**Leishmania donovani LDBPK_260970 – MRH domain-containing protein [E9BIA9]**

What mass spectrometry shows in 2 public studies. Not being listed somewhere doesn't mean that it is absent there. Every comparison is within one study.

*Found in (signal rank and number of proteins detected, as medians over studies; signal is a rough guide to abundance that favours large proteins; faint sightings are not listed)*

• cultured cells [no. 1900 of 5800 (2 studies, 1000 to 2700)]
• axenic amastigotes [no. 1300 of 2500 (1 study)]

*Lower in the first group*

• 48 h putrescine starvation vs putrescine-supplemented 0 h [Leishmania donovani ornithine decarboxylase deletion (del-odc) promastigotes]: 1.3-fold (n=3)